## Adi1 Acireductone dioxygenase in Rattus norvegicus

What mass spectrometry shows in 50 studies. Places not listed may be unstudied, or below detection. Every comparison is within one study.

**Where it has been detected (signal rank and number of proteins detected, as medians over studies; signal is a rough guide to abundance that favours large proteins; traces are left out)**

- prostate	#56 of 3900 (1 study)
- PC12 cells	#530 of 2900 (2 studies, 280 to 770)
- liver	#720 of 3300 (13 studies, middle half 580 to 950)
- urine	#760 of 1900 (1 study)
- INS-1 832/13 cells	#1000 of 3200 (1 study)
- kidney	#1200 of 4000 (6 studies, 850 to 1500)
- lung	#1400 of 5100 (3 studies, 1200 to 2300)
- astrocytes	#1300 of 3700 (1 study)
- submandibular gland	#1500 of 4700 (1 study)
- thymus	#1400 of 3800 (1 study)
- primary hepatocytes	#1000 of 2200 (1 study)
- frontal cortex	#1600 of 4800 (1 study)
- spleen	#1200 of 2600 (1 study)
- INS-1E cells	#2500 of 10000 (1 study)
- INS-1 cells	#1900 of 5000 (1 study)
- heart primordium	#2200 of 7200 (1 study)
- brain	#2000 of 5500 (2 studies, 1700 to 2400)
- skeletal muscle	#1500 of 2600 (2 studies, 970 to 2000)
- cardiomyocytes	#2200 of 5500 (1 study)
- kidney tubules	#2300 of 5900 (1 study)
- cerebellar white matter	#2100 of 4900 (1 study)
- cerebellum molecular layer	#2400 of 5100 (1 study)
- testis	#1800 of 3000 (4 studies, 1400 to 2700)
- NR8383 cells	#2600 of 6000 (1 study)
- primitive heart tube	#3000 of 7100 (1 study)
- neurointermediate lobe of pituitary	#3200 of 7400 (2 studies, 3100 to 3300)
- left ventricle	#2700 of 5400 (1 study)
- trigeminal ganglion	#2600 of 4800 (1 study)
- right atrium	#2900 of 5700 (1 study)
- left atrium	#2900 of 5600 (1 study)
- spinal cord	#3100 of 6200 (3 studies, 2600 to 4400)
- heart left ventricle	#2400 of 3600 (2 studies, 2200 to 2500)
- hippocampus	#3600 of 8000 (3 studies, 2400 to 4300)
- right ventricle	#3100 of 5300 (1 study)
- heart	#2800 of 4200 (7 studies, 1200 to 2900)
- cultured neuronal cells	#4300 of 6300 (1 study)

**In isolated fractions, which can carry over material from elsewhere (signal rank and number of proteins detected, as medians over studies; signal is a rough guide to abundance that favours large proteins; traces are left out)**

- INS-1E cells, cytoplasm	#930 of 6800 (1 study)

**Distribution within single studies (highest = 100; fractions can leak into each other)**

- liver 100, kidney 44, skeletal muscle 23, lung 19, down to brain 16
- kidney 100, skeletal muscle 42, lung 38, testis 33
- fractions of INS-1E cells: cytoplasm 100, whole 23, membranes 1, nucleus 1

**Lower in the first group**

- angiotumoroids of primary rat breast tumor cells co-cultured with adipose-derived microvascular fragments in low-attachment culture vs spheroids of primary rat breast tumor cells grown in low-attachment culture | angiotumoroid (tumor cells plus microvascular fragments) vs tumor cell spheroid | 2.9× (n=4)

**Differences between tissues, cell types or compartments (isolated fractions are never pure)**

- Rattus norvegicus | brain vs liver | 4.1× lower (n=3)
- Rattus norvegicus INS-1E cells | cytoplasm vs total lysate | 3.2× higher (n=3)
- Rattus norvegicus INS-1E cells | membrane fraction vs total lysate | 16× lower (n=3)
- Rattus norvegicus INS-1E cells | nucleus vs total lysate | 22× lower (n=3)
- Rattus norvegicus | kidney vs lung | 2.5× higher (n=8, technical repeats)
- Rattus norvegicus | kidney vs liver | 1.9× lower (n=3)
- Rattus norvegicus | liver vs brain | 5.3× higher (n=8, technical repeats)
- Rattus norvegicus | lung vs kidney | 2.8× lower (n=4)
- Rattus norvegicus | leg muscle vs kidney | 2.1× lower (n=4)
- Rattus norvegicus | testis vs liver, both fresh frozen | 6.4× lower (n=4)
- Rattus norvegicus | testis vs kidney | 2.9× lower (n=4)
- Rattus norvegicus | testis vs liver | 2.8× lower (n=3)